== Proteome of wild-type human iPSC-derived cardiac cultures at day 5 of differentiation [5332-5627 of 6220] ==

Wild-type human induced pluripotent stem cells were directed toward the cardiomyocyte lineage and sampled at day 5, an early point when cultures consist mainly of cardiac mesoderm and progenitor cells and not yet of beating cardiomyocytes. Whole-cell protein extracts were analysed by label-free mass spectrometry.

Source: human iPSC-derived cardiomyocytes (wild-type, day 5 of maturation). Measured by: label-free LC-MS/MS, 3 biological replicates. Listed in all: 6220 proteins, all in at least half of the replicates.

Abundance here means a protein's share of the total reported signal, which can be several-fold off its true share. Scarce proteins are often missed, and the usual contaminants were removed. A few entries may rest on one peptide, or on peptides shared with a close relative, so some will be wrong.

Sorting nexin-16 (SNX16): 3.9 ppm, found in 2 of 3; Cyclic nucleotide ras GEF (RAPGEF2): 3.9 ppm; 39S ribosomal protein L11, mitochondrial (MRPL11): 3.9 ppm; Succinate--CoA ligase [GDP-forming] subunit beta, mitochondrial (SUCLG2): 3.9 ppm; Protein Niban 1 (NIBAN1): 3.9 ppm; Eukaryotic translation initiation factor 1A, X-chromosomal (EIF1AX): 3.9 ppm; Zinc finger and SCAN domain-containing protein 18 (ZSCAN18): 3.9 ppm; Ubiquitin-conjugating enzyme E2 Q1 (UBE2Q1): 3.9 ppm; Ryanodine receptor 2 (RYR2): 3.9 ppm; SAC3 domain-containing protein 1 (SAC3D1): 3.9 ppm; Vacuolar protein sorting-associated protein 37A (VPS37A): 3.9 ppm; Glycylpeptide N-tetradecanoyltransferase 2 (NMT2): 3.9 ppm; Signal recognition particle 19 kDa protein (SRP19): 3.9 ppm; Mediator of RNA polymerase II transcription subunit 13 (MED13L): 3.9 ppm; Nuclear pore complex-interacting protein family member A5 (NPIPA5): 3.9 ppm, found in 2 of 3; Zinc finger protein with KRAB and SCAN domains 1 (ZKSCAN1): 3.9 ppm; Thyroid transcription factor 1-associated protein 26 (CCDC59): 3.9 ppm; Protein KHNYN (KHNYN): 3.9 ppm; N-myc downstream-regulated gene 1 protein (NDRG1): 3.9 ppm; Cyclin-H (CCNH): 3.9 ppm; 60S ribosomal protein L28 (RPL28): 3.8 ppm; Glutamyl-tRNA(Gln) amidotransferase subunit C, mitochondrial (H0YIV9): 3.8 ppm; High mobility group protein HMG-I/HMG-Y (HMGA1): 3.8 ppm; Retinol dehydrogenase 14 (RDH14): 3.8 ppm; Filamin-binding LIM protein 1 (FBLIM1): 3.8 ppm; Integrator complex subunit 2 (INTS2): 3.8 ppm; Polyamine-transporting ATPase 13A3 (ATP13A3): 3.8 ppm; Rho GTPase-activating protein 10 (ARHGAP10): 3.8 ppm.
Leucine-rich repeat LGI family member 2 (LGI2): 3.8 ppm, found in 2 of 3; Ras-related protein Rab-2B (RAB2B): 3.8 ppm; Protein FAN (NSMAF): 3.8 ppm; Protein O-mannosyl-transferase TMTC4 (TMTC4): 3.8 ppm, found in 2 of 3; AMP deaminase 3 (AMPD3): 3.8 ppm; Angiomotin (AMOT): 3.8 ppm; Histone H2A.V (H2AZ2): 3.8 ppm, found in 2 of 3; Electron transfer flavoprotein regulatory factor 1 (ETFRF1): 3.8 ppm, found in 2 of 3; ATP-binding cassette sub-family C member 10 (ABCC10): 3.8 ppm; Regulatory-associated protein of mTOR (RPTOR): 3.8 ppm; Glycosylated lysosomal membrane protein (GLMP): 3.8 ppm; Receptor-type tyrosine-protein phosphatase mu (PTPRM): 3.8 ppm, found in 2 of 3; Tectonin beta-propeller repeat-containing protein 1 (TECPR1): 3.8 ppm, found in 2 of 3; TBC1 domain family member 9B (TBC1D9B): 3.7 ppm; Zinc finger protein 195 (ZNF195): 3.7 ppm; Protein tweety homolog 3 (TTYH3): 3.7 ppm; Clathrin coat assembly protein AP180 (SNAP91): 3.7 ppm, found in 2 of 3; Kinase D-interacting substrate of 220 kDa (KIDINS220): 3.7 ppm; DNA polymerase subunit gamma-1 (POLG): 3.7 ppm; Deubiquitinating enzyme CYLD (CYLD): 3.7 ppm; Protein archease (ZBTB8OS): 3.7 ppm, found in 2 of 3; 2-phosphoxylose phosphatase 1 (PXYLP1): 3.7 ppm; RelA-associated inhibitor (PPP1R13L): 3.7 ppm; Zinc finger MYM-type protein 1 (ZMYM1): 3.7 ppm; DNA helicase (FBH1): 3.7 ppm; Serine/threonine-protein kinase SMG1 (SMG1): 3.7 ppm; Fasciculation and elongation protein zeta-2 (FEZ2): 3.7 ppm; Neutral cholesterol ester hydrolase 1 (NCEH1): 3.7 ppm.
Gamma-tubulin complex component 6 (TUBGCP6): 3.7 ppm; Fatty acid desaturase 3 (FADS3): 3.7 ppm; Receptor-type tyrosine-protein phosphatase gamma (PTPRG): 3.7 ppm; Cysteine-rich protein 1 (CRIP1): 3.7 ppm; Delta-aminolevulinic acid dehydratase (ALAD): 3.7 ppm; ADP-ribosylation factor-like protein 6-interacting protein 6 (ARL6IP6): 3.7 ppm; Male-specific lethal 1 homolog (MSL1): 3.7 ppm; FPGT-TNNI3K readthrough (FPGT-TNNI3K): 3.7 ppm; Nucleolus and neural progenitor protein (NEPRO): 3.7 ppm, found in 2 of 3; WD repeat-containing protein 91 (WDR91): 3.7 ppm; NAD-dependent protein deacetylase sirtuin-6 (SIRT6): 3.6 ppm; Glycerol kinase (GK): 3.6 ppm; Ubiquitin carboxyl-terminal hydrolase 46 (USP46): 3.6 ppm; Fructosamine-3-kinase (FN3K): 3.6 ppm; Acyl-CoA-binding protein (DBI): 3.6 ppm; Transmembrane anterior posterior transformation protein 1 homolog (TAPT1): 3.6 ppm, found in 2 of 3; CCR4-NOT transcription complex subunit 6 (CNOT6): 3.6 ppm; PDZ and LIM domain protein 3 (PDLIM3): 3.6 ppm; Biotin--protein ligase (HLCS): 3.6 ppm; Zinc finger protein 318 (ZNF318): 3.6 ppm; Serine/threonine-protein phosphatase 2A 56 kDa regulatory subunit alpha isoform (PPP2R5A): 3.6 ppm; Phosphatidylinositol 3-kinase regulatory subunit beta (PIK3R2): 3.6 ppm; WD repeat-containing protein 20 (WDR20): 3.6 ppm; GTPase Era, mitochondrial (ERAL1): 3.6 ppm; Protein kinase C zeta type (PRKCZ): 3.6 ppm; SENP3-EIF4A1 readthrough (NMD candidate) (SENP3-EIF4A1): 3.6 ppm; Acyl-coenzyme A diphosphatase NUDT19 (NUDT19): 3.6 ppm; Centrosomal protein 20 (CEP20): 3.6 ppm.
Phosphorylase b kinase regulatory subunit (PHKA1): 3.6 ppm, found in 2 of 3; 39S ribosomal protein L55, mitochondrial (MRPL55): 3.6 ppm; Serine/threonine-protein kinase Sgk3 (SGK3): 3.6 ppm; Ras-related protein Rap-1A (RAP1A): 3.6 ppm; Dyslexia-associated protein KIAA0319-like protein (KIAA0319L): 3.6 ppm; Lysophosphatidic acid phosphatase type 6 (ACP6): 3.5 ppm; PHD finger protein 20-like protein 1 (PHF20L1): 3.5 ppm, found in 2 of 3; WD repeat domain phosphoinositide-interacting protein 1 (WIPI1): 3.5 ppm; Reticulon (RTN3): 3.5 ppm; Small ribosomal subunit protein uS10 (RPS20): 3.5 ppm; Anaphase-promoting complex subunit 10 (ANAPC10): 3.5 ppm; Serine/threonine-protein kinase ATR (ATR): 3.5 ppm; Arf-GAP with Rho-GAP domain, ANK repeat and PH domain-containing protein 3 (ARAP3): 3.5 ppm; Lysyl oxidase homolog 2 (LOXL2): 3.5 ppm; Iron-sulfur cluster assembly enzyme ISCU, mitochondrial (ISCU): 3.5 ppm; Centromere protein P (CENPP): 3.5 ppm; FGD5 protein (FGD5): 3.5 ppm; Cytosolic iron-sulfur assembly component 3 (CIAO3): 3.5 ppm; G protein-regulated inducer of neurite outgrowth 3 (GPRIN3): 3.5 ppm; Dolichyl-phosphate beta-glucosyltransferase (ALG5): 3.5 ppm; EF-hand domain-containing protein D1 (EFHD1): 3.5 ppm; Periostin (POSTN): 3.5 ppm; ER membrane protein complex subunit 10 (EMC10): 3.5 ppm, found in 2 of 3; Serine/threonine-protein kinase 10 (STK10): 3.5 ppm, found in 2 of 3; Transmembrane protein 160 (TMEM160): 3.5 ppm, found in 2 of 3; Transcription factor ETV6 (ETV6): 3.5 ppm; Tyrosine-protein kinase Fer (FER): 3.5 ppm; Transcription factor AP-2-delta (TFAP2D): 3.5 ppm.
N-acetyllactosaminide beta-1,3-N-acetylglucosaminyltransferase 2 (B3GNT2): 3.4 ppm; Small ribosomal subunit protein mS40 (MRPS18B): 3.4 ppm, found in 2 of 3; Ryanodine receptor 1 (RYR1): 3.4 ppm, found in 2 of 3; Cyclin-Y (CCNY): 3.4 ppm; Sarcosine dehydrogenase, mitochondrial (SARDH): 3.4 ppm; DmX-like protein 2 (DMXL2): 3.4 ppm; Fucose-1-phosphate guanylyltransferase (FPGT): 3.4 ppm, found in 2 of 3; GrpE protein homolog 2, mitochondrial (GRPEL2): 3.4 ppm; Arf-GAP with SH3 domain, ANK repeat and PH domain-containing protein 3 (ASAP3): 3.4 ppm; Phospholipid transfer protein (PLTP): 3.4 ppm, found in 2 of 3; Kinesin-like protein KIF7 (KIF7): 3.4 ppm; Synaptosomal-associated protein 29 (SNAP29): 3.4 ppm, found in 2 of 3; Raft-linking protein, isoform CRA_c (RFTN1): 3.4 ppm; SNARE-associated protein Snapin (SNAPIN): 3.4 ppm; Inositol hexakisphosphate and diphosphoinositol-pentakisphosphate kinase 2 (PPIP5K2): 3.4 ppm; Leucine-zipper-like transcriptional regulator 1 (LZTR1): 3.4 ppm; Histone RNA hairpin-binding protein (SLBP): 3.4 ppm, found in 2 of 3; Guanine nucleotide exchange factor DBS (MCF2L): 3.4 ppm; Dedicator of cytokinesis protein 5 (DOCK5): 3.4 ppm; Spermatogenesis-associated serine-rich protein 2 (SPATS2): 3.4 ppm; Sterile alpha motif domain-containing protein 9 (SAMD9): 3.4 ppm; Kelch-like protein 9 (KLHL9): 3.4 ppm, found in 2 of 3; Hypoxia-inducible factor 1-alpha inhibitor (HIF1AN): 3.4 ppm; Son of sevenless homolog 1 (SOS1): 3.4 ppm; Proprotein convertase subtilisin/kexin type 5 (PCSK5): 3.4 ppm; Geranylgeranyl transferase type-2 subunit beta (RABGGTB): 3.3 ppm, found in 2 of 3; All-trans-retinol 13,14-reductase (RETSAT): 3.3 ppm; Major vault protein (MVP): 3.3 ppm.
Hexosyltransferase (CHPF2): 3.3 ppm, found in 2 of 3; Nucleotidyltransferase MB21D2 (MB21D2): 3.3 ppm; T-box transcription factor TBX3 (TBX3): 3.3 ppm, found in 2 of 3; 3'-5' RNA nuclease TATDN2 (TATDN2): 3.3 ppm; Pre-B-cell leukemia transcription factor 3 (PBX3): 3.3 ppm, found in 2 of 3; Procollagen galactosyltransferase 2 (COLGALT2): 3.3 ppm; Unconventional myosin-Vb (MYO5B): 3.3 ppm; Alpha-(1,3)-fucosyltransferase 7 (FUT7): 3.3 ppm, found in 2 of 3; COMM domain-containing protein 4 (COMMD4): 3.3 ppm; Sarcoplasmic reticulum histidine-rich calcium-binding protein (HRC): 3.3 ppm; Cyclin-dependent kinase 8 (CDK8): 3.3 ppm; Protein adenylyltransferase SelO, mitochondrial (SELENOO): 3.3 ppm; MAX gene-associated protein (MGA): 3.3 ppm; Zinc finger protein GLI1 (GLI1): 3.3 ppm; C->U-editing enzyme APOBEC-2 (APOBEC2): 3.3 ppm; MAPK regulated corepressor interacting protein 2 (MCRIP2): 3.3 ppm; Rho GDP-dissociation inhibitor 2 (ARHGDIB): 3.3 ppm, found in 2 of 3; Serine/threonine-protein kinase Nek6 (NEK6): 3.3 ppm, found in 2 of 3; NCK-interacting protein with SH3 domain (NCKIPSD): 3.3 ppm; N(G),N(G)-dimethylarginine dimethylaminohydrolase 1 (DDAH1): 3.3 ppm; Homeobox protein Meis2 (MEIS2): 3.2 ppm; Sarcolemmal membrane-associated protein (SLMAP): 3.2 ppm; Actin-binding LIM protein 1 (ABLIM1): 3.2 ppm; Citramalyl-CoA lyase, mitochondrial (CLYBL): 3.2 ppm, found in 2 of 3; DNA-directed RNA polymerases I, II, and III subunit RPABC4 (POLR2K): 3.2 ppm, found in 2 of 3; Male-specific lethal 3 homolog (MSL3): 3.2 ppm; NADH dehydrogenase [ubiquinone] 1 beta subcomplex subunit 1 (NDUFB1): 3.2 ppm; Enoyl-CoA hydratase domain-containing protein 3, mitochondrial (ECHDC3): 3.2 ppm.
Ribosomal protein L19 (RPL19): 3.2 ppm; T-complex protein 11-like protein 1 (TCP11L1): 3.2 ppm; E3 ubiquitin-protein ligase MIB1 (MIB1): 3.2 ppm; Tumor protein D53 (TPD52L1): 3.2 ppm, found in 2 of 3; LIM domain kinase 2 (LIMK2): 3.2 ppm; Microsomal triglyceride transfer protein large subunit (MTTP): 3.2 ppm; Deoxyhypusine synthase (DHPS): 3.2 ppm; Phosphatidylinositol 3,4,5-trisphosphate 3-phosphatase and dual-specificity protein phosphatase PTEN (PTEN): 3.2 ppm; Alpha/beta hydrolase domain-containing protein 17A (ABHD17A): 3.2 ppm; Nuclear factor NF-kappa-B p105 subunit (NFKB1): 3.2 ppm; START domain-containing protein 10 (STARD10): 3.2 ppm; Iron-sulfur cluster transfer protein NUBPL (NUBPL): 3.2 ppm; Muskelin (MKLN1): 3.2 ppm; Glycerol-3-phosphate dehydrogenase 1-like protein (GPD1L): 3.2 ppm; AF4/FMR2 family member 4 (AFF4): 3.2 ppm; Sorting nexin-29 (SNX29): 3.2 ppm; NF-kappa-B inhibitor-interacting Ras-like protein 1 (NKIRAS1): 3.2 ppm, found in 2 of 3; Bardet-Biedl syndrome 1 protein (BBS1): 3.1 ppm, found in 2 of 3; S-adenosylmethionine mitochondrial carrier protein (SLC25A26): 3.1 ppm; Armadillo-like helical domain-containing protein 3 (ARMH3): 3.1 ppm, found in 2 of 3; DnaJ homolog subfamily C member 14 (H0YHG0): 3.1 ppm; Tumor suppressor candidate 3 (TUSC3): 3.1 ppm; Golgin subfamily A member 1 (GOLGA1): 3.1 ppm; Protein SERAC1 (SERAC1): 3.1 ppm; Protein phosphatase 1 regulatory subunit 12B (PPP1R12B): 3.1 ppm; Glypican-3 (GPC3): 3.1 ppm; ATP-binding cassette sub-family D member 1 (ABCD1): 3.1 ppm; PR domain zinc finger protein 14 (PRDM14): 3.1 ppm.
Proline and serine-rich protein 1 (PROSER1): 3.1 ppm; Microtubule-associated protein RP/EB family member 3 (MAPRE3): 3.1 ppm; H(+)/Cl(-) exchange transporter 5 (CLCN5): 3.1 ppm; Smoothelin (SMTN): 3.1 ppm; Protein canopy homolog 2 (CNPY2): 3.1 ppm; Neurofibromin (NF1): 3.1 ppm; Phosphorylase kinase (PHKG2): 3.1 ppm; Elongator complex protein 4 (ELP4): 3.1 ppm; Activating transcription factor 7-interacting protein 1 (ATF7IP): 3.1 ppm; High mobility group nucleosome-binding domain-containing protein 5 (HMGN5): 3.1 ppm; Protein kinase C and casein kinase substrate in neurons protein 1 (PACSIN1): 3 ppm, found in 2 of 3; Zinc finger protein 292 (ZNF292): 3 ppm; Remodeling and spacing factor 1 (RSF1): 3 ppm; Transcription initiation factor TFIID subunit 2 (TAF2): 3 ppm; Cullin-9 (CUL9): 3 ppm, found in 2 of 3; tRNA (uracil-5-)-methyltransferase homolog A (TRMT2A): 3 ppm; Attractin (ATRN): 3 ppm; NEDD8-conjugating enzyme Ubc12 (UBE2M): 3 ppm; Methylmalonyl-CoA epimerase, mitochondrial (MCEE): 3 ppm, found in 2 of 3; 5'-AMP-activated protein kinase catalytic subunit alpha-2 (PRKAA2): 3 ppm; Cip1-interacting zinc finger protein (CIZ1): 3 ppm; Protein HID1 (HID1): 3 ppm; Amphiphysin (AMPH): 3 ppm; Arginine-glutamic acid dipeptide repeats protein (RERE): 3 ppm; Serine racemase (SRR): 3 ppm; Atlastin-2 (ATL2): 3 ppm; Mitochondrial dynamics protein MID51 (MIEF1): 3 ppm; Transcription factor E2F4 (E2F4): 3 ppm.
Acyl-CoA-binding domain-containing protein 6 (ACBD6): 3 ppm; Protein fantom (RPGRIP1L): 3 ppm; Serine/threonine-protein kinase 33 (STK33): 3 ppm; UPF0235 protein C15orf40 (C15orf40): 3 ppm; COMM domain containing 10, isoform CRA_b (COMMD10): 3 ppm, found in 2 of 3; DCN1-like protein 3 (DCUN1D3): 3 ppm, found in 2 of 3; Sodium/potassium-transporting ATPase subunit alpha-3 (ATP1A3): 2.9 ppm; Putative segment polarity protein dishevelled homolog DVL1P1 (DVL1P1): 2.9 ppm; Dynein axonemal intermediate chain 4 (DNAI4): 2.9 ppm; Phosphoglucomutase-like protein 5 (PGM5): 2.9 ppm; Heat shock 70 kDa protein 4L (HSPA4L): 2.9 ppm; Nuclease EXOG, mitochondrial (EXOG): 2.9 ppm, found in 2 of 3; Protein kinase C alpha type (PRKCA): 2.9 ppm; Tripartite motif-containing protein 6 (TRIM6): 2.9 ppm; Monocarboxylate transporter 1 (SLC16A1): 2.9 ppm; Leukocyte surface antigen CD47 (CD47): 2.9 ppm, found in 2 of 3; RWD domain-containing protein 2B (RWDD2B): 2.9 ppm; Vacuolar protein sorting-associated protein 37B (VPS37B): 2.9 ppm; Collagen alpha-1(VIII) chain (COL8A1): 2.9 ppm, found in 2 of 3; Coronin-2B (CORO2B): 2.9 ppm, found in 2 of 3; SH3 domain-containing kinase-binding protein 1 (SH3KBP1): 2.9 ppm, found in 2 of 3; Zinc finger protein 8 (ZNF8): 2.9 ppm; Mitogen-activated protein kinase (MAPK7): 2.9 ppm, found in 2 of 3; von Willebrand factor (VWF): 2.9 ppm; Ubiquitin carboxyl-terminal hydrolase 9Y (USP9Y): 2.9 ppm; Ran-binding protein 6 (RANBP6): 2.9 ppm; Coronin-1A (CORO1A): 2.9 ppm; E3 ubiquitin-protein ligase RNF10 (RNF10): 2.9 ppm, found in 2 of 3.
Ubiquitin carboxyl-terminal hydrolase (BAP1): 2.9 ppm, found in 2 of 3; von Willebrand factor A domain-containing protein 8 (VWA8): 2.9 ppm; Intermembrane lipid transfer protein VPS13B (VPS13B): 2.8 ppm; RUN and FYVE domain-containing protein 2 (RUFY2): 2.8 ppm; Signal transducer and activator of transcription 2 (STAT2): 2.8 ppm; Activating signal cointegrator 1 (TRIP4): 2.8 ppm; Methylmalonic aciduria type A protein, mitochondrial (MMAA): 2.8 ppm; Amyloid-beta A4 protein (APP): 2.8 ppm; Protein dopey-1 (DOP1A): 2.8 ppm, found in 2 of 3; Protein CDV3 homolog (CDV3): 2.8 ppm, found in 2 of 3; Receptor-type tyrosine-protein phosphatase F (PTPRF): 2.8 ppm; DnaJ homolog subfamily B member 6 (DNAJB6): 2.8 ppm; Intracellular hyaluronan-binding protein 4 (HABP4): 2.8 ppm, found in 2 of 3; Protein SCAI (SCAI): 2.8 ppm; Receptor-type tyrosine-protein phosphatase kappa (PTPRK): 2.8 ppm; Nuclear ubiquitous casein and cyclin-dependent kinase substrate 1 (NUCKS1): 2.8 ppm; Zinc finger TRAF-type-containing protein 1 (ZFTRAF1): 2.8 ppm; Protein furry homolog (FRY): 2.8 ppm; Peptidyl-glycine alpha-amidating monooxygenase (PAM): 2.7 ppm; Zinc finger protein 830 (ZNF830): 2.7 ppm; Ubiquitin carboxyl-terminal hydrolase 40 (USP40): 2.7 ppm; Ubiquinol-cytochrome c reductase complex assembly factor 1 (UQCC1): 2.7 ppm; Uncharacterized protein C1orf198 (C1orf198): 2.7 ppm; Arrestin domain-containing protein 1 (ARRDC1): 2.7 ppm, found in 2 of 3; Histone deacetylase complex subunit SAP130 (SAP130): 2.7 ppm, found in 2 of 3; DNA polymerase (POLL): 2.7 ppm; Protein HEXIM1 (HEXIM1): 2.7 ppm, found in 2 of 3; Calcium-independent phospholipase A2-gamma (PNPLA8): 2.7 ppm.
Armadillo repeat-containing protein 10 (ARMC10): 2.7 ppm; Growth factor receptor-bound protein 10 (GRB10): 2.7 ppm; Visinin-like protein 1 (VSNL1): 2.7 ppm, found in 2 of 3; Diacylglycerol kinase alpha (DGKA): 2.7 ppm, found in 2 of 3; Calmodulin-regulated spectrin-associated protein 2 (CAMSAP2): 2.7 ppm, found in 2 of 3; Calmegin (CLGN): 2.7 ppm; Coiled-coil domain-containing protein 186 (CCDC186): 2.7 ppm; Striatin-3 (STRN3): 2.7 ppm, found in 2 of 3; Serine/threonine-protein kinase VRK3 (VRK3): 2.7 ppm; TBC1 domain family member 22A (TBC1D22A): 2.7 ppm; Cotranscriptional regulator FAM172A (FAM172A): 2.7 ppm; H(+)/Cl(-) exchange transporter 3 (CLCN3): 2.7 ppm; NADH dehydrogenase [ubiquinone] 1 beta subcomplex subunit 3 (NDUFB3): 2.7 ppm; RNA-binding protein 33 (RBM33): 2.7 ppm; Transcription factor SPT20 homolog (SUPT20H): 2.7 ppm; LINE-1 retrotransposable element ORF1 protein (L1RE1): 2.7 ppm.